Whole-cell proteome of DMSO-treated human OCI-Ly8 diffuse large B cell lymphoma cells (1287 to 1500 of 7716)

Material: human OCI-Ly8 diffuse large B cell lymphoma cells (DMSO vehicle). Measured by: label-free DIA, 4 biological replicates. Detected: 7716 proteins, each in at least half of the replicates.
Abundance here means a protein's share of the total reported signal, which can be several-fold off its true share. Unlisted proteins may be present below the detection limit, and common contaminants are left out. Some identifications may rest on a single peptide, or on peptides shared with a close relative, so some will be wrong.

1287. UBE2K – Ubiquitin-conjugating enzyme E2 K [P61086]  98 ppm
1288. SAR1B – Small COPII coat GTPase SAR1B [Q9Y6B6]  98 ppm
1289. UBE2L6 – Ubiquitin/ISG15-conjugating enzyme E2 L6 [O14933]  98 ppm
1290. TMEM70 – Transmembrane protein 70, mitochondrial [Q9BUB7]  98 ppm
1291. NSUN6 – tRNA (cytosine(72)-C(5))-methyltransferase NSUN6 [Q8TEA1]  98 ppm
1292. GGA1 – ADP-ribosylation factor-binding protein GGA1 [Q9UJY5]  98 ppm
1293. NDUFS7 – NADH dehydrogenase [ubiquinone] iron-sulfur protein 7, mitochondrial [O75251]  97 ppm
1294. USP5 – Ubiquitin carboxyl-terminal hydrolase 5 [P45974]  97 ppm
1295. CD9 – CD9 antigen [P21926]  97 ppm
1296. NUP50 – Nuclear pore complex protein Nup50 [Q9UKX7]  97 ppm
1297. PQBP1 – Polyglutamine-binding protein 1 [O60828]  97 ppm
1298. NUDCD2 – NudC domain-containing protein 2 [Q8WVJ2]  97 ppm
1299. DYNC1LI1 – Cytoplasmic dynein 1 light intermediate chain 1 [Q9Y6G9]  97 ppm
1300. SMARCE1 – SWI/SNF-related matrix-associated actin-dependent regulator of chromatin subfamily E member 1 [Q969G3]  97 ppm
1301. IST1 – IST1 homolog [P53990]  97 ppm
1302. U2SURP – U2 snRNP-associated SURP motif-containing protein [O15042]  96 ppm
1303. PRPSAP2 – Phosphoribosyl pyrophosphate synthase-associated protein 2 [O60256]  96 ppm
1304. AP2M1 – AP-2 complex subunit mu [Q96CW1]  96 ppm
1305. IMPDH1 – Inosine-5'-monophosphate dehydrogenase 1 [P20839]  96 ppm
1306. GFM1 – Elongation factor G, mitochondrial [Q96RP9]  96 ppm
1307. CORO7 – Coronin-7 [P57737]  96 ppm
1308. RTN4 – Reticulon-4 [Q9NQC3]  96 ppm
1309. RAB3GAP1 – Rab3 GTPase-activating protein catalytic subunit [Q15042]  95 ppm
1310. VDAC3 – Non-selective voltage-gated ion channel VDAC3 [Q9Y277]  95 ppm
1311. LRRFIP1 – Leucine-rich repeat flightless-interacting protein 1 [Q32MZ4]  95 ppm
1312. RRBP1 – Ribosome-binding protein 1 [Q9P2E9]  95 ppm
1313. ACTG2 – Actin, gamma-enteric smooth muscle [P63267]  95 ppm
1314. FLNA – Filamin-A [P21333]  95 ppm
1315. PPP6R3 – Serine/threonine-protein phosphatase 6 regulatory subunit 3 [Q5H9R7]  95 ppm
1316. SUPT4H1 – Transcription elongation factor SPT4 [P63272]  95 ppm
1317. PMPCA – Mitochondrial-processing peptidase subunit alpha [Q10713]  95 ppm
1318. ABCF1 – ATP-binding cassette sub-family F member 1 [Q8NE71]  95 ppm
1319. OGDH – 2-oxoglutarate dehydrogenase complex component E1 [Q02218]  95 ppm
1320. DCXR – L-xylulose reductase [Q7Z4W1]  95 ppm
1321. ERO1A – ERO1-like protein alpha [Q96HE7]  94 ppm
1322. HSD17B4 – Peroxisomal multifunctional enzyme type 2 [P51659]  94 ppm
1323. PTPA – Serine/threonine-protein phosphatase 2A activator [Q15257]  94 ppm
1324. BST2 – Bone marrow stromal antigen 2 [Q10589]  94 ppm
1325. CWC15 – Spliceosome-associated protein CWC15 homolog [Q9P013]  94 ppm
1326. TSR1 – Pre-rRNA-processing protein TSR1 homolog [Q2NL82]  94 ppm
1327. PRPF31 – U4/U6 small nuclear ribonucleoprotein Prp31 [Q8WWY3]  94 ppm
1328. STOM – Stomatin [P27105]  93 ppm
1329. MAP2K2 – Dual specificity mitogen-activated protein kinase kinase 2 [P36507]  93 ppm
1330. CCDC86 – Coiled-coil domain-containing protein 86 [Q9H6F5]  93 ppm
1331. PITPNA – Phosphatidylinositol transfer protein alpha isoform [Q00169]  93 ppm
1332. COPS7B – COP9 signalosome complex subunit 7b [Q9H9Q2]  93 ppm
1333. SRI – Sorcin [P30626]  93 ppm
1334. RRP8 – Ribosomal RNA-processing protein 8 [O43159]  93 ppm
1335. ARL6IP5 – PRA1 family protein 3 [O75915]  92 ppm
1336. HAUS2 – HAUS augmin-like complex subunit 2 [Q9NVX0]  92 ppm
1337. DNM2 – Dynamin-2 [P50570]  92 ppm
1338. ARGLU1 – Arginine and glutamate-rich protein 1 [Q9NWB6]  92 ppm
1339. UTP6 – U3 small nucleolar RNA-associated protein 6 homolog [Q9NYH9]  92 ppm
1340. PYCR1 – Pyrroline-5-carboxylate reductase 1, mitochondrial [P32322]  92 ppm
1341. MRPS15 – Small ribosomal subunit protein uS15m [P82914]  92 ppm
1342. EDC4 – Enhancer of mRNA-decapping protein 4 [Q6P2E9]  92 ppm
1343. RAD50 – DNA repair protein RAD50 [Q92878]  92 ppm
1344. TMEM30A – Cell cycle control protein 50A [Q9NV96]  92 ppm
1345. RAB2A – Ras-related protein Rab-2A [P61019]  92 ppm
1346. TBL1XR1 – F-box-like/WD repeat-containing protein TBL1XR1 [Q9BZK7]  91 ppm
1347. PDCD11 – Protein RRP5 homolog [Q14690]  91 ppm
1348. KLHDC4 – Kelch domain-containing protein 4 [Q8TBB5]  91 ppm
1349. BDH1 – D-beta-hydroxybutyrate dehydrogenase, mitochondrial [Q02338]  91 ppm
1350. EMD – Emerin [P50402]  91 ppm
1351. CD37 – Leukocyte antigen CD37 [P11049]  91 ppm
1352. GPS1 – COP9 signalosome complex subunit 1 [Q13098]  91 ppm
1353. RBM17 – Splicing factor 45 [Q96I25]  91 ppm
1354. NSA2 – Ribosome biogenesis protein NSA2 homolog [O95478]  91 ppm
1355. NCBP2 – Nuclear cap-binding protein subunit 2 [P52298]  91 ppm
1356. LACTB2 – Endoribonuclease LACTB2 [Q53H82]  90 ppm
1357. STEEP1 – STING ER exit protein [Q9H5V9]  90 ppm
1358. PPIH – Peptidyl-prolyl cis-trans isomerase H [O43447]  90 ppm
1359. UNC45A – Protein unc-45 homolog A [Q9H3U1]  90 ppm
1360. MRPS30 – Large ribosomal subunit protein mL65 [Q9NP92]  90 ppm
1361. SLC25A22 – Mitochondrial glutamate carrier 1 [Q9H936]  90 ppm
1362. CTSC – Dipeptidyl peptidase 1 [P53634]  90 ppm
1363. MTAP – S-methyl-5'-thioadenosine phosphorylase [Q13126]  90 ppm
1364. XXYLT1 – Xyloside xylosyltransferase 1 [Q8NBI6]  90 ppm
1365. KTN1 – Kinectin [Q86UP2]  89 ppm
1366. ILKAP – Integrin-linked kinase-associated serine/threonine phosphatase 2C [Q9H0C8]  89 ppm
1367. ACOT13 – Acyl-coenzyme A thioesterase 13 [Q9NPJ3]  89 ppm
1368. MRPS25 – Small ribosomal subunit protein mS25 [P82663]  89 ppm
1369. RPRD1B – Regulation of nuclear pre-mRNA domain-containing protein 1B [Q9NQG5]  89 ppm
1370. DDX28 – Probable ATP-dependent RNA helicase DDX28 [Q9NUL7]  89 ppm
1371. COPS4 – COP9 signalosome complex subunit 4 [Q9BT78]  89 ppm
1372. TRIP13 – Pachytene checkpoint protein 2 homolog [Q15645]  89 ppm
1373. CPSF1 – Cleavage and polyadenylation specificity factor subunit 1 [Q10570]  89 ppm
1374. UBA6 – Ubiquitin-like modifier-activating enzyme 6 [A0AVT1]  89 ppm
1375. SLC25A11 – Mitochondrial 2-oxoglutarate/malate carrier protein [Q02978]  89 ppm
1376. CHMP2A – Charged multivesicular body protein 2a [O43633]  88 ppm
1377. ACD – Adrenocortical dysplasia protein homolog [Q96AP0]  88 ppm
1378. TEX10 – Testis-expressed protein 10 [Q9NXF1]  88 ppm
1379. MZT2B – Mitotic-spindle organizing protein 2B [Q6NZ67]  88 ppm
1380. ATF1 – Cyclic AMP-dependent transcription factor ATF-1 [P18846]  88 ppm
1381. RPL22L1 – Ribosomal protein eL22-like [Q6P5R6]  88 ppm
1382. MAIP1 – m-AAA protease-interacting protein 1, mitochondrial [Q8WWC4]  88 ppm
1383. ACIN1 – Apoptotic chromatin condensation inducer in the nucleus [Q9UKV3]  88 ppm
1384. NUF2 – Kinetochore protein Nuf2 [Q9BZD4]  88 ppm
1385. TMED5 – Transmembrane emp24 domain-containing protein 5 [Q9Y3A6]  88 ppm
1386. PDCD4 – Programmed cell death protein 4 [Q53EL6]  87 ppm
1387. MRPL15 – Large ribosomal subunit protein uL15m [Q9P015]  87 ppm
1388. FKBP2 – Peptidyl-prolyl cis-trans isomerase FKBP2 [P26885]  87 ppm
1389. LETM1 – Mitochondrial proton/calcium exchanger protein [O95202]  87 ppm
1390. ARHGEF18 – Rho guanine nucleotide exchange factor 18 [Q6ZSZ5]  87 ppm
1391. RPAP3 – RNA polymerase II-associated protein 3 [Q9H6T3]  87 ppm
1392. LAMTOR4 – Ragulator complex protein LAMTOR4 [Q0VGL1]  87 ppm
1393. ZAP70 – Tyrosine-protein kinase ZAP-70 [P43403]  87 ppm
1394. BAZ1B – Tyrosine-protein kinase BAZ1B [Q9UIG0]  87 ppm
1395. GGA2 – ADP-ribosylation factor-binding protein GGA2 [Q9UJY4]  87 ppm
1396. GRSF1 – G-rich sequence factor 1 [Q12849]  87 ppm
1397. ALDH5A1 – Succinate-semialdehyde dehydrogenase, mitochondrial [P51649]  87 ppm
1398. PLAA – Phospholipase A-2-activating protein [Q9Y263]  87 ppm
1399. PRPF40A – Pre-mRNA-processing factor 40 homolog A [O75400]  87 ppm
1400. MIA2 – Melanoma inhibitory activity protein 2 [Q96PC5]  87 ppm
1401. POLR1A – DNA-directed RNA polymerase I subunit RPA1 [O95602]  86 ppm
1402. ACAA1 – 3-ketoacyl-CoA thiolase, peroxisomal [P09110]  86 ppm
1403. VASP – Vasodilator-stimulated phosphoprotein [P50552]  86 ppm
1404. PLCG1 – 1-phosphatidylinositol 4,5-bisphosphate phosphodiesterase gamma-1 [P19174]  86 ppm
1405. NOP14 – Nucleolar protein 14 [P78316]  86 ppm
1406. BOLA2 – BolA-like protein 2 [Q9H3K6]  86 ppm
1407. MAT2B – Methionine adenosyltransferase 2 subunit beta [Q9NZL9]  86 ppm
1408. NOB1 – RNA-binding protein NOB1 [Q9ULX3]  86 ppm
1409. MRPS31 – Small ribosomal subunit protein mS31 [Q92665]  86 ppm
1410. CD72 – B-cell differentiation antigen CD72 [P21854]  86 ppm
1411. ADI1 – Acireductone dioxygenase [Q9BV57]  86 ppm
1412. ASF1A – Histone chaperone ASF1A [Q9Y294]  86 ppm
1413. IWS1 – Protein IWS1 homolog [Q96ST2]  85 ppm
1414. TMEM123 – Porimin [Q8N131]  85 ppm
1415. NHP2 – H/ACA ribonucleoprotein complex subunit 2 [Q9NX24]  85 ppm
1416. HNRNPCL3/HNRNPCL1/HNRNPCL4 – Heterogeneous nuclear ribonucleoprotein C-like 3 [B7ZW38]  85 ppm
1417. WDR43 – WD repeat-containing protein 43 [Q15061]  85 ppm
1418. DIMT1 – Dimethyladenosine transferase [Q9UNQ2]  85 ppm
1419. NT5C2 – Cytosolic purine 5'-nucleotidase [P49902]  85 ppm
1420. RBM27 – RNA-binding protein 27 [Q9P2N5]  85 ppm
1421. ABCB7 – Iron-sulfur clusters transporter ABCB7, mitochondrial [O75027]  85 ppm
1422. NCAPD2 – Condensin complex subunit 1 [Q15021]  85 ppm
1423. ADH5 – Alcohol dehydrogenase class-3 [P11766]  85 ppm
1424. EBNA1BP2 – Probable rRNA-processing protein EBP2 [Q99848]  85 ppm
1425. MRPS18B – Small ribosomal subunit protein mS40 [Q9Y676]  85 ppm
1426. STAT1 – Signal transducer and activator of transcription 1-alpha/beta [P42224]  85 ppm
1427. DOCK2 – Dedicator of cytokinesis protein 2 [Q92608]  85 ppm
1428. WASF2 – Actin-binding protein WASF2 [Q9Y6W5]  85 ppm
1429. BLTP2 – Bridge-like lipid transfer protein family member 2 [Q14667]  84 ppm
1430. LRRC40 – Leucine-rich repeat-containing protein 40 [Q9H9A6]  84 ppm
1431. SAFB2 – Scaffold attachment factor B2 [Q14151]  84 ppm
1432. VPS4B – Vacuolar protein sorting-associated protein 4B [O75351]  84 ppm
1433. PGM2 – Phosphopentomutase [Q96G03]  84 ppm
1434. SPAG9 – C-Jun-amino-terminal kinase-interacting protein 4 [O60271]  84 ppm
1435. SUB1 – Activated RNA polymerase II transcriptional coactivator p15 [P53999]  84 ppm
1436. SACM1L – Phosphatidylinositol-3-phosphatase SAC1 [Q9NTJ5]  84 ppm
1437. ITM2B – Integral membrane protein 2B [Q9Y287]  84 ppm
1438. CHMP5 – Charged multivesicular body protein 5 [Q9NZZ3]  84 ppm
1439. NUP205 – Nuclear pore complex protein Nup205 [Q92621]  84 ppm
1440. SAAL1 – Protein SAAL1 [Q96ER3]  84 ppm
1441. REL – Proto-oncogene c-Rel [Q04864]  84 ppm
1442. CRKL – Crk-like protein [P46109]  84 ppm
1443. KLC1 – Kinesin light chain 1 [Q07866]  83 ppm
1444. PEPD – Xaa-Pro dipeptidase [P12955]  83 ppm
1445. TMCO1 – Calcium load-activated calcium channel [Q9UM00]  83 ppm
1446. SUPT5H – Transcription elongation factor SPT5 [O00267]  83 ppm
1447. ECE1 – Endothelin-converting enzyme 1 [P42892]  83 ppm
1448. RTCA – RNA 3'-terminal phosphate cyclase [O00442]  83 ppm
1449. PSAP – Prosaposin [P07602]  83 ppm
1450. DNPEP – Aspartyl aminopeptidase [Q9ULA0]  83 ppm
1451. RELA – Transcription factor p65 [Q04206]  83 ppm
1452. DIAPH1 – Protein diaphanous homolog 1 [O60610]  83 ppm
1453. PASK – PAS domain-containing serine/threonine-protein kinase [Q96RG2]  83 ppm
1454. GATAD2A – Transcriptional repressor p66-alpha [Q86YP4]  83 ppm
1455. CDC23 – Cell division cycle protein 23 homolog [Q9UJX2]  83 ppm
1456. RIDA – 2-iminobutanoate/2-iminopropanoate deaminase [P52758]  83 ppm
1457. DNAJC9 – DnaJ homolog subfamily C member 9 [Q8WXX5]  83 ppm
1458. MT-ATP6 – ATP synthase F(0) complex subunit a [P00846]  83 ppm
1459. CAPNS1 – Calpain small subunit 1 [P04632]  83 ppm
1460. ARPC1A – Actin-related protein 2/3 complex subunit 1A [Q92747]  82 ppm
1461. HSPA4L – Heat shock 70 kDa protein 4L [O95757]  82 ppm
1462. MRPL47 – Large ribosomal subunit protein uL29m [Q9HD33]  82 ppm
1463. RFTN1 – Raftlin [Q14699]  82 ppm
1464. TRMT6 – tRNA (adenine(58)-N(1))-methyltransferase non-catalytic subunit TRM6 [Q9UJA5]  82 ppm
1465. FAM107B – Protein FAM107B [Q9H098]  82 ppm
1466. DFFA – DNA fragmentation factor subunit alpha [O00273]  82 ppm
1467. CTBP1 – C-terminal-binding protein 1 [Q13363]  82 ppm
1468. NXN – Nucleoredoxin [Q6DKJ4]  82 ppm
1469. RPS6KA1 – Ribosomal protein S6 kinase alpha-1 [Q15418]  82 ppm
1470. GTF2B – Transcription initiation factor IIB [Q00403]  81 ppm
1471. AKR1A1 – Aldo-keto reductase family 1 member A1 [P14550]  81 ppm
1472. MRPS34 – Small ribosomal subunit protein mS34 [P82930]  81 ppm
1473. DDX47 – Probable ATP-dependent RNA helicase DDX47 [Q9H0S4]  81 ppm
1474. CTR9 – RNA polymerase-associated protein CTR9 homolog [Q6PD62]  81 ppm
1475. MEMO1 – Protein MEMO1 [Q9Y316]  81 ppm
1476. UQCR10 – Cytochrome b-c1 complex subunit 9 [Q9UDW1]  81 ppm
1477. WDR36 – WD repeat-containing protein 36 [Q8NI36]  81 ppm
1478. DNAJB1 – DnaJ homolog subfamily B member 1 [P25685]  81 ppm
1479. PAIP2 – Polyadenylate-binding protein-interacting protein 2 [Q9BPZ3]  81 ppm
1480. HUWE1 – E3 ubiquitin-protein ligase HUWE1 [Q7Z6Z7]  81 ppm
1481. BOP1 – Ribosome biogenesis protein BOP1 [Q14137]  81 ppm
1482. GTF2F2 – General transcription factor IIF subunit 2 [P13984]  81 ppm
1483. WDR18 – WD repeat-containing protein 18 [Q9BV38]  80 ppm
1484. UBQLN1 – Ubiquilin-1 [Q9UMX0]  80 ppm
1485. ACSL4 – Long-chain-fatty-acid--CoA ligase 4 [O60488]  80 ppm
1486. SDAD1 – Protein SDA1 homolog [Q9NVU7]  80 ppm
1487. NDUFB10 – NADH dehydrogenase [ubiquinone] 1 beta subcomplex subunit 10 [O96000]  80 ppm
1488. DDX51 – ATP-dependent RNA helicase DDX51 [Q8N8A6]  80 ppm
1489. INPPL1 – Phosphatidylinositol 3,4,5-trisphosphate 5-phosphatase 2 [O15357]  80 ppm
1490. DDX56 – Probable ATP-dependent RNA helicase DDX56 [Q9NY93]  80 ppm
1491. ARHGEF2 – Rho guanine nucleotide exchange factor 2 [Q92974]  80 ppm
1492. IDE – Insulin-degrading enzyme [P14735]  80 ppm
1493. PRKAR2A – cAMP-dependent protein kinase type II-alpha regulatory subunit [P13861]  80 ppm
1494. PLRG1 – Pleiotropic regulator 1 [O43660]  80 ppm
1495. PUM3 – Pumilio homolog 3 [Q15397]  80 ppm
1496. MRPS9 – Small ribosomal subunit protein uS9m [P82933]  80 ppm
1497. UQCRQ – Cytochrome b-c1 complex subunit 8 [O14949]  80 ppm
1498. DRG2 – Developmentally-regulated GTP-binding protein 2 [P55039]  79 ppm
1499. ANXA11 – Annexin A11 [P50995]  79 ppm
1500. DYNC1I2 – Cytoplasmic dynein 1 intermediate chain 2 [Q13409]  79 ppm